Title: Chlorocebus sabaeus EIF5B – Eukaryotic translation initiation factor 5B [A0A0D9RXA4]

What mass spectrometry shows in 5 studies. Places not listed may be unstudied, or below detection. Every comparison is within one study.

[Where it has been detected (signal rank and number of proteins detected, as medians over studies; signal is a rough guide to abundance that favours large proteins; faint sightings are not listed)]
Vero E6 cells: #270 of 5100 (2 studies, 140 to 400)
Vero E6 cells (Chlorocebus sabaeus with Severe acute respiratory syndrome coronavirus 2): #400 of 4300 (4 studies, 270 to 660)
COS-7 cells: #630 of 7900 (1 study)